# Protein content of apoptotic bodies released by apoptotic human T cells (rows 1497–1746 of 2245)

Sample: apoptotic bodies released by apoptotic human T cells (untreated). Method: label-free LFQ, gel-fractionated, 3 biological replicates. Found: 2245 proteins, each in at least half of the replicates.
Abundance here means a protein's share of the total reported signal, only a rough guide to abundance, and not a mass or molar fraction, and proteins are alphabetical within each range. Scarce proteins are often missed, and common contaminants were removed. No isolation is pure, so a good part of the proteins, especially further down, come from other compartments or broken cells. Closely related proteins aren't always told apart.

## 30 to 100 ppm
ATP-binding cassette sub-family C member 4 (ABCC4) [O15439]
3-ketoacyl-CoA thiolase, mitochondrial (ACAA2) [P42765]
Malonate--CoA ligase ACSF3, mitochondrial (ACSF3) [Q4G176]
Fatty acid CoA ligase Acsl3 (ACSL3) [O95573]
Actin-related protein 10 (ACTR10) [Q9NZ32]
Disintegrin and metalloproteinase domain-containing protein 10 (ADAM10) [O14672]
Double-stranded RNA-specific adenosine deaminase (ADAR) [P55265]
Alpha-adducin (ADD1) [P35611]
Alkyldihydroxyacetonephosphate synthase, peroxisomal (AGPS) [O00116]
Axin interactor, dorsalization-associated protein (AIDA) [Q96BJ3]
AP-1 complex subunit beta-1 (AP1B1) [Q10567]
AP-2 complex subunit alpha-2 (AP2A2) [O94973]
Rho GTPase-activating protein 1 (ARHGAP1) [Q07960]
Rho guanine nucleotide exchange factor 1 (ARHGEF1) [Q92888]
PRA1 family protein 3 (ARL6IP5) [O75915]
Armadillo repeat-containing protein 6 (ARMC6) [Q6NXE6]
Actin-related protein 2/3 complex subunit 1A (ARPC1A) [Q92747]
Outer mitochondrial transmembrane helix translocase (ATAD1) [Q8NBU5]
ATPase family AAA domain-containing protein 3A (ATAD3A) [Q9NVI7]
Ubiquitin-like-conjugating enzyme ATG3 (ATG3) [Q9NT62]
Sodium/potassium-transporting ATPase subunit alpha-3 (ATP1A3) [P13637]
BAG family molecular chaperone regulator 5 (BAG5) [Q9UL15]
Large proline-rich protein BAG6 (BAG6) [P46379]
BRO1 domain-containing protein BROX (BROX) [Q5VW32]
Bone marrow stromal antigen 2 (BST2) [Q10589]
Histone-arginine methyltransferase CARM1 (CARM1) [Q86X55]
Caspase-3 (CASP3) [P42574]
Chromobox protein homolog 1 (CBX1) [P83916]
Cell division cycle and apoptosis regulator protein 1 (CCAR1) [Q8IX12]
Coiled-coil domain-containing protein 134 (CCDC134) [Q9H6E4]
T-cell surface glycoprotein CD1c (CD1C) [P29017]
CD2-associated protein (CD2AP) [Q9Y5K6]
CD48 antigen (CD48) [P09326]
Phosphatidate cytidylyltransferase 2 (CDS2) [O95674]
Protein CDV3 homolog (CDV3) [Q9UKY7]
Cilia- and flagella-associated protein 20 (CFAP20) [Q9Y6A4]
Mitochondrial intermembrane space import and assembly protein 40 (CHCHD4) [Q8N4Q1]
Chromodomain-helicase-DNA-binding protein 4 (CHD4) [Q14839]
CLIP-associating protein 2 (CLASP2) [O75122]
Putative lipid scramblase CLPTM1 (CLPTM1) [O96005]
Protein canopy homolog 3 (CNPY3) [Q9BT09]
COMM domain-containing protein 2 (COMMD2) [Q86X83]
COMM domain-containing protein 3 (COMMD3) [Q9UBI1]
Coatomer subunit gamma-2 (COPG2) [Q9UBF2]
Cytochrome c oxidase subunit 6B1 (COX6B1) [P14854]
Copine-1 (CPNE1) [Q99829]
Oxygen-dependent coproporphyrinogen-III oxidase, mitochondrial (CPOX) [P36551]
Cleavage and polyadenylation specificity factor subunit 7 (CPSF7) [Q8N684]
Carnitine O-palmitoyltransferase 1, liver isoform (CPT1A) [P50416]
Carnitine O-palmitoyltransferase 2, mitochondrial (CPT2) [P23786]
Beta/gamma crystallin domain-containing protein 1 (CRYBG1) [Q9Y4K1]
Casein kinase II subunit alpha' (CSNK2A2) [P19784]
C-terminal-binding protein 1 (CTBP1) [Q13363]
Cytoplasmic FMR1-interacting protein 1 (CYFIP1) [Q7L576]
Dynactin subunit 6 (DCTN6) [O00399]
Protein DDI1 homolog 2 (DDI2) [Q5TDH0]
ATP-dependent RNA helicase DDX42 (DDX42) [Q86XP3]
2,4-dienoyl-CoA reductase [(3E)-enoyl-CoA-producing], mitochondrial (DECR1) [Q16698]
DNA fragmentation factor subunit alpha (DFFA) [O00273]
DnaJ homolog subfamily C member 11 (DNAJC11) [Q9NVH1]
DnaJ homolog subfamily C member 13 (DNAJC13) [O75165]
DNA (cytosine-5)-methyltransferase 1 (DNMT1) [P26358]
Dolichol-phosphate mannosyltransferase subunit 1 (DPM1) [O60762]
Dynein light chain Tctex-type 1 (DYNLT1) [P63172]
Eukaryotic translation initiation factor 2A (EIF2A) [Q9BY44]
Elongator complex protein 1 (ELP1) [O95163]
Emerin (EMD) [P50402]
Enolase-phosphatase E1 (ENOPH1) [Q9UHY7]
Transcription and mRNA export factor ENY2 (ENY2) [Q9NPA8]
Epidermal growth factor receptor substrate 15-like 1 (EPS15L1) [Q9UBC2]
Ethanolamine kinase 1 (ETNK1) [Q9HBU6]
Oxaloacetate tautomerase FAHD2A, mitochondrial (FAHD2A/FAHD2B) [Q96GK7]
Protein FAM50A (FAM50A) [Q14320]
rRNA 2'-O-methyltransferase fibrillarin (FBL) [P22087]
Mitochondrial fission 1 protein (FIS1) [Q9Y3D6]
Peptidyl-prolyl cis-trans isomerase FKBP5 (FKBP5) [Q13451]
Flotillin-2 (FLOT2) [Q14254]
Protein FMC1 homolog (FMC1) [Q96HJ9]
Ketosamine-3-kinase (FN3KRP) [Q9HA64]
Ferritin heavy chain (FTH1) [P02794]
Guanidinoacetate N-methyltransferase (GAMT) [Q14353]
GTPase-activating protein and VPS9 domain-containing protein 1 (GAPVD1) [Q14C86]
Glycine cleavage system H protein, mitochondrial (GCSH) [P23434]
DNA replication complex GINS protein SLD5 (GINS4) [Q9BRT9]
GDP-mannose 4,6 dehydratase (GMDS) [O60547]
Guanine nucleotide-binding protein-like 1 (GNL1) [P36915]
Golgin subfamily A member 4 (GOLGA4) [Q13439]
Golgi SNAP receptor complex member 1 (GOSR1) [O95249]
Gephyrin (GPHN) [Q9NQX3]
Phospholipid hydroperoxide glutathione peroxidase GPX4 (GPX4) [P36969]
Beta-adrenergic receptor kinase 1 (GRK2) [P25098]
Maleylacetoacetate isomerase (GSTZ1) [O43708]
General transcription factor II-I (GTF2I) [P78347]
Glycogen [starch] synthase, muscle (GYS1) [P13807]
Haloacid dehalogenase-like hydrolase domain-containing 5 (HDHD5) [Q9BXW7]
Vigilin (HDLBP) [Q00341]
Heme-binding protein 2 (HEBP2) [Q9Y5Z4]
Signal peptide peptidase (HM13) [Q8TCT9]
Heme oxygenase 2 (HMOX2) [P30519]
Histone PARylation factor 1 (HPF1) [Q9NWY4]
Inactive hydroxysteroid dehydrogenase-like protein 1 (HSDL1) [Q3SXM5]
Heat shock 70 kDa protein 14 (HSPA14) [Q0VDF9]
Gamma-interferon-inducible protein 16 (IFI16) [Q16666]
Intraflagellar transport protein 25 homolog (IFT25) [Q9Y547]
Integrin-linked kinase-associated serine/threonine phosphatase 2C (ILKAP) [Q9H0C8]
Integrin alpha-5 (ITGA5) [P08648]
Kinesin-like protein KIF11 (KIF11) [P52732]
Kinesin light chain 1 (KLC1) [Q07866]
Importin subunit alpha-4 (KPNA3) [O00505]
Lymphocyte cytosolic protein 2 (LCP2) [Q13094]
U6 snRNA-associated Sm-like protein LSm1 (LSM1) [O15116]
Protein LSM14 homolog A (LSM14A) [Q8ND56]
U6 snRNA-associated Sm-like protein LSm2 (LSM2) [Q9Y333]
Protein LZIC (LZIC) [Q8WZA0]
Leucine zipper transcription factor-like protein 1 (LZTFL1) [Q9NQ48]
Microtubule-actin cross-linking factor 1, isoforms 1/2/3/4/5 (MACF1) [Q9UPN3]
ADP-ribose glycohydrolase MACROD1 (MACROD1) [Q9BQ69]
Dolichyl-diphosphooligosaccharide--protein glycosyltransferase subunit MAGT1 (MAGT1) [Q9H0U3]
Microtubule-associated protein 1A (MAP1A) [P78559]
Methionine adenosyltransferase 2 subunit beta (MAT2B) [Q9NZL9]
Mitochondrial fission factor (MFF) [Q9GZY8]
Methylated-DNA--protein-cysteine methyltransferase (MGMT) [P16455]
Corrinoid adenosyltransferase MMAB (MMAB) [Q96EY8]
3-mercaptopyruvate sulfurtransferase (MPST) [P25325]
Large ribosomal subunit protein uL29m (MRPL47) [Q9HD33]
NADH-ubiquinone oxidoreductase chain 4 (MT-ND4) [P03905]
Protein LYRIC (MTDH) [Q86UE4]
5-formyltetrahydrofolate cyclo-ligase (MTHFS) [P49914]
Serine/threonine-protein kinase mTOR (MTOR) [P42345]
c-Myc-binding protein (MYCBP) [Q99417]
N-acetyl-D-glucosamine kinase (NAGK) [Q9UJ70]
Condensin complex subunit 1 (NCAPD2) [Q15021]
Protein NDRG3 (NDRG3) [Q9UGV2]
NADH dehydrogenase [ubiquinone] 1 alpha subcomplex subunit 12 (NDUFA12) [Q9UI09]
NADH dehydrogenase [ubiquinone] 1 alpha subcomplex subunit 2 (NDUFA2) [O43678]
Acyl carrier protein, mitochondrial (NDUFAB1) [O14561]
NADH dehydrogenase [ubiquinone] 1 alpha subcomplex assembly factor 3 (NDUFAF3) [Q9BU61]
NADH dehydrogenase [ubiquinone] 1 beta subcomplex subunit 3 (NDUFB3) [O43676]
NADH dehydrogenase [ubiquinone] 1 beta subcomplex subunit 5, mitochondrial (NDUFB5) [O43674]
NADH dehydrogenase [ubiquinone] 1 beta subcomplex subunit 8, mitochondrial (NDUFB8) [O95169]
Ubiquitin-like protein NEDD8 (NEDD8) [Q15843]
NHL repeat-containing protein 2 (NHLRC2) [Q8NBF2]
Sterol-4-alpha-carboxylate 3-dehydrogenase, decarboxylating (NSDHL) [Q15738]
5'(3')-deoxyribonucleotidase, cytosolic type (NT5C) [Q8TCD5]
Cytosolic purine 5'-nucleotidase (NT5C2) [P49902]
Diphosphoinositol polyphosphate phosphohydrolase 3-beta (NUDT11/NUDT10) [Q96G61]
ADP-ribose glycohydrolase OARD1 (OARD1) [Q9Y530]
Ornithine aminotransferase, mitochondrial (OAT) [P04181]
Oxysterol-binding protein 1 (OSBP) [P22059]
Polyadenylate-binding protein 2 (PABPN1) [Q86U42]
PALM2-AKAP2 fusion protein (PALM2AKAP2) [Q9Y2D5]
Protein PALS2 (PALS2) [Q9NZW5]
Retinal rod rhodopsin-sensitive cGMP 3',5'-cyclic phosphodiesterase subunit delta (PDE6D) [O43924]
PDZ and LIM domain protein 5 (PDLIM5) [Q96HC4]
Pyridoxal kinase (PDXK) [O00764]
Peroxisomal membrane protein 11B (PEX11B) [O96011]
Glycerol-3-phosphate phosphatase (PGP) [A6NDG6]
Phosphatidylinositol-binding clathrin assembly protein (PICALM) [Q13492]
Phospholipase A-2-activating protein (PLAA) [Q9Y263]
Putative phospholipase B-like 2 (PLBD2) [Q8NHP8]
Plasminogen receptor (KT) (PLGRKT) [Q9HBL7]
Phosphomevalonate kinase (PMVK) [Q15126]
Pyridoxine-5'-phosphate oxidase (PNPO) [Q9NVS9]
Serine/threonine-protein phosphatase 2A 56 kDa regulatory subunit delta isoform (PPP2R5D) [Q14738]
Serine/threonine-protein phosphatase 2A 56 kDa regulatory subunit epsilon isoform (PPP2R5E) [Q16537]
5'-AMP-activated protein kinase subunit gamma-1 (PRKAG1) [P54619]
Protein PRRC1 (PRRC1) [Q96M27]
Protein PRRC2C (PRRC2C) [Q9Y520]
Proteasome subunit beta type-10 (PSMB10) [P40306]
Proteasome activator complex subunit 4 (PSME4) [Q14997]
Proteasome assembly chaperone 3 (PSMG3) [Q9BT73]
Protein tyrosine phosphatase type IVA 2 (PTP4A2) [Q12974]
Tyrosine-protein phosphatase non-receptor type 11 (PTPN11) [Q06124]
Tyrosine-protein phosphatase non-receptor type 6 (PTPN6) [P29350]
Peptidyl-tRNA hydrolase 2, mitochondrial (PTRH2) [Q9Y3E5]
Ras-related protein Rab-2B (RAB2B) [Q8WUD1]
Geranylgeranyl transferase type-2 subunit beta (RABGGTB) [P53611]
UV excision repair protein RAD23 homolog A (RAD23A) [P54725]
E3 SUMO-protein ligase RanBP2 (RANBP2) [P49792]
Ras-related protein Rap-1A (RAP1A) [P62834]
Retinoblastoma-associated protein (RB1) [P06400]
RNA-binding protein 12 (RBM12) [Q9NTZ6]
RNA-binding protein 4 (RBM4/RBM4B) [Q9BWF3]
Regulator of chromosome condensation (RCC1) [P18754]
Receptor expression-enhancing protein 5 (REEP5) [Q00765]
Replication factor C subunit 5 (RFC5) [P40937]
Aminopeptidase B (RNPEP) [Q9H4A4]
RNA-binding protein RO60 (RO60) [P10155]
Ribulose-phosphate 3-epimerase (RPE) [Q96AT9]
Regulation of nuclear pre-mRNA domain-containing protein 1B (RPRD1B) [Q9NQG5]
Protein S100-A9 (S100A9) [P06702]
SUMO-activating enzyme subunit 1 (SAE1) [Q9UBE0]
Histone deacetylase complex subunit SAP18 (SAP18) [O00422]
DNA-binding protein SATB1 (SATB1) [Q01826]
Ribosome maturation protein SBDS (SBDS) [Q9Y3A5]
Succinate dehydrogenase cytochrome b560 subunit, mitochondrial (SDHC) [Q99643]
Protein transport protein Sec23A (SEC23A) [Q15436]
SEC23-interacting protein (SEC23IP) [Q9Y6Y8]
Protein sel-1 homolog 1 (SEL1L) [Q9UBV2]
Ethanolaminephosphotransferase 1 (SELENOI) [Q9C0D9]
Septin-11 (SEPTIN11) [Q9NVA2]
Actin-histidine N-methyltransferase (SETD3) [Q86TU7]
Splicing factor 1 (SF1) [Q15637]
Endophilin-B1 (SH3GLB1) [Q9Y371]
Adenosine 3'-phospho 5'-phosphosulfate transporter 1 (SLC35B2) [Q8TB61]
SWI/SNF complex subunit SMARCC1 (SMARCC1) [Q92922]
Structural maintenance of chromosomes protein 1A (SMC1A) [Q14683]
Synaptosomal-associated protein 29 (SNAP29) [O95721]
Vacuolar-sorting protein SNF8 (SNF8) [Q96H20]
NHP2-like protein 1 (SNU13) [P55769]
Sorting nexin-2 (SNX2) [O60749]
Sortilin (SORT1) [Q99523]
Signal recognition particle subunit SRP72 (SRP72) [O76094]
Serine/arginine repetitive matrix protein 2 (SRRM2) [Q9UQ35]
FACT complex subunit SSRP1 (SSRP1) [Q08945]
STAM-binding protein (STAMBP) [O95630]
Signal transducer and activator of transcription 3 (STAT3) [P40763]
Syntaxin-binding protein 3 (STXBP3) [O00186]
ATP-dependent RNA helicase SUPV3L1, mitochondrial (SUPV3L1) [Q8IYB8]
TATA-binding protein-associated factor 2N (TAF15) [Q92804]
FAST kinase domain-containing protein 4 (TBRG4) [Q969Z0]
Transcription elongation regulator 1 (TCERG1) [O14776]
Treacle protein (TCOF1) [Q13428]
THO complex subunit 3 (THOC3) [Q96J01]
Mitochondrial import inner membrane translocase subunit Tim8 B (TIMM8B) [Q9Y5J9]
Transmembrane protein 43 (TMEM43) [Q9BTV4]
Transmembrane protein 65 (TMEM65) [Q6PI78]
Thioredoxin-related transmembrane protein 2 (TMX2) [Q9Y320]
Tumor necrosis factor alpha-induced protein 8 (TNFAIP8) [O95379]
Transportin-2 (TNPO2) [O14787]
Trafficking protein particle complex subunit 4 (TRAPPC4) [Q9Y296]
Pachytene checkpoint protein 2 homolog (TRIP13) [Q15645]
Tubulin beta-4A chain (TUBB4A) [P04350]
Gamma-tubulin complex component 3 (TUBGCP3) [Q96CW5]
UDP-N-acetylhexosamine pyrophosphorylase (UAP1) [Q16222]
Ubiquitin-like modifier-activating enzyme 5 (UBA5) [Q9GZZ9]
(E3-independent) E2 ubiquitin-conjugating enzyme (UBE2O) [Q9C0C9]
Ubiquitin-conjugating enzyme E2 R2 (UBE2R2) [Q712K3]
Ubiquitin-protein ligase E3A (UBE3A) [Q05086]
Ubiquilin-1 (UBQLN1) [Q9UMX0]
Uroporphyrinogen decarboxylase (UROD) [P06132]
Intermembrane lipid transfer protein VPS13C (VPS13C) [Q709C8]
Vacuolar protein sorting-associated protein 26A (VPS26A) [O75436]
Vacuolar protein sorting-associated protein 26B (VPS26B) [Q4G0F5]
Vacuolar protein sorting-associated protein 4A (VPS4A) [Q9UN37]
Pre-mRNA-splicing factor SYF1 (XAB2) [Q9HCS7]
Exportin-T (XPOT) [O43592]
5'-3' exoribonuclease 2 (XRN2) [Q9H0D6]
CAAX prenyl protease 1 homolog (ZMPSTE24) [O75844]
Zinc finger protein ZPR1 (ZPR1) [O75312]